**Vacuolar protein sorting-associated protein 29 (VPS29), Arabidopsis thaliana**

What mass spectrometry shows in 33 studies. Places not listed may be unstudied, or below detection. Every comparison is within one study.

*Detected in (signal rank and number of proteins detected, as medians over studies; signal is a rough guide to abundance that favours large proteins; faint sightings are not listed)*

* seed | rank 1700 of 7800 (1 study)
* seedling | rank 1600 of 5000 (10 studies, middle half 1100 to 2600)
* cell suspension culture | rank 1700 of 4800 (1 study)
* dry seed | rank 1300 of 2800 (1 study)
* rosette | rank 1100 of 1600 (1 study)
* leaf | rank 1600 of 3200 (5 studies, 1600 to 2300)
* root | rank 2300 of 5700 (6 studies, 1500 to 3800)
* whole plant | rank 2200 of 4600 (5 studies, 1700 to 2500)
* mature pollen | rank 2300 of 3700 (1 study)
* shoot | rank 2800 of 4400 (3 studies, 2500 to 4200)

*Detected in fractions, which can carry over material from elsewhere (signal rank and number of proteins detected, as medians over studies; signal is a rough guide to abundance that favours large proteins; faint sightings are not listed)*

* cell suspension culture, soluble fraction | rank 750 of 6000 (1 study)
* seed, monosomes | rank 1200 of 5900 (1 study)
* seed, polysomes | rank 1300 of 6400 (1 study)

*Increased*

* pNHP1 line vs wild type, in leaves of 28-day-old Arabidopsis thaliana plants: 1.7-fold (n=3)
* pNHP2 line vs wild type, in leaves of 28-day-old Arabidopsis thaliana plants: 2-fold (n=3)
* var1-1 mutant vs wild type, under cold stress at 12 °C, in whole Arabidopsis thaliana plants: 2.1-fold (n=3)
* carbon starvation vs control with carbon, in Arabidopsis thaliana Col-0 plants: 1.7-fold (n=4)
* carbon starvation vs control with carbon, in atg5 knockout, in Arabidopsis thaliana plants: 3-fold (n=4)
* carbon starvation vs control with carbon, in atg7 knockout, in Arabidopsis thaliana plants: 2.9-fold (n=4)
* carbon starvation vs control with carbon, in atg8 nine-gene mutant, in Arabidopsis thaliana plants: 4-fold (n=4)

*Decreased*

* 72 h white light vs 0 h (etiolated), in whole seedlings of Arabidopsis thaliana Col-0 grown 3 days in the dark: 1.6-fold (n=3)
* 96 h white light vs 0 h (etiolated), in whole seedlings of Arabidopsis thaliana Col-0 grown 3 days in the dark: 1.8-fold (n=3)